CTR9 (CTR9 homolog, Paf1/RNA polymerase II complex component), Gallus gallus

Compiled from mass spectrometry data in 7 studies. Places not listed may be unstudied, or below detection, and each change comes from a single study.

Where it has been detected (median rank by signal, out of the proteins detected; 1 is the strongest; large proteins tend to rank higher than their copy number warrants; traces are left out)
bursa of Fabricius (Gallus gallus with Reticuloendotheliosis virus) | no. 710 of 5600 (1 study)
DT40 cells | no. 1200 of 4100 (1 study)
chondrogenic micromass culture | no. 2100 of 5900 (1 study)
liver | no. 3600 of 5300 (1 study)
midbrain | no. 3700 of 5800 (1 study)

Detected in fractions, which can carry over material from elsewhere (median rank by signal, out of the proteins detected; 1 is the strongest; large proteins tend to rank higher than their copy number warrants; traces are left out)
DT40 cells, chromatin | no. 240 of 4200 (1 study)

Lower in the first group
day 15 vs day 1 of chondrogenic culture [chondrogenic micromass cultures from chicken embryonic limb bud chondroprogenitor cells]: 1.9-fold (n=3)

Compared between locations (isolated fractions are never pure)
migrasomes (collagen) vs cell body [Gallus gallus embryo cells]: 1.5-fold lower (n=3)
migrasomes (trypsin) vs cell body [Gallus gallus embryo cells]: 1.3-fold lower (n=2)

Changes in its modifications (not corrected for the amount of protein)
S1006+S1007 phosphorylation (E1C9K0): 4 h incubation at 37.8 °C vs diapause [chicken embryos (blastoderm)]: 1.7-fold higher (n=3)
S1027 phosphorylation (E1C9K0): 4 h incubation at 37.8 °C vs diapause [chicken embryos (blastoderm)]: 1.9-fold higher (n=3)
S947 phosphorylation (E1C9K0): 4 h incubation at 37.8 °C vs diapause [chicken embryos (blastoderm)]: 1.8-fold higher (n=3)